Phrf1 (PHD and RING finger domain-containing protein 1), Rattus norvegicus

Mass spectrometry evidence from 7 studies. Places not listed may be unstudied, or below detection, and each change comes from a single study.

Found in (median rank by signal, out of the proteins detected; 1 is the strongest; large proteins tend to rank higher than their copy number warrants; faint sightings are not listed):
• cardiomyocytes — no. 3300 of 5500 (1 study)
• kidney tubules — no. 3500 of 5900 (1 study)
• heart primordium — no. 4300 of 7200 (1 study)
• NR8383 cells — no. 4100 of 6000 (1 study)
• primitive heart tube — no. 4600 of 7100 (1 study)
• bone marrow mesenchymal stromal cells — no. 4700 of 7300 (1 study)
• INS-1E cells — no. 5700 of 10000 (1 study)

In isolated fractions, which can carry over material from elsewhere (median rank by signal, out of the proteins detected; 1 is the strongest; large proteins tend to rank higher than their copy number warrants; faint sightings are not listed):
• INS-1E cells, nucleus — no. 1100 of 9300 (1 study)

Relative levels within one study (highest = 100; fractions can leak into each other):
• fractions of INS-1E cells: nucleus 100, whole 5, membranes 2

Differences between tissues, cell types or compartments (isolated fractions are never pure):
• Rattus norvegicus INS-1E cells | membrane fraction vs total lysate | 2.6× lower (n=3)
• Rattus norvegicus INS-1E cells | nucleus vs total lysate | 20× higher (n=3)

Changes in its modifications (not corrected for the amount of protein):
• S1205 phosphorylation (Q63625): rat cardiac cells in an in vitro model of myocardial hypertrophy and fibrosis | myocardial hypertrophy and fibrosis model vs control | 2× higher (n=3)
• S922 phosphorylation (Q63625): rat cardiac cells in an in vitro model of myocardial hypertrophy and fibrosis | myocardial hypertrophy and fibrosis model vs control | 1.8× lower (n=3)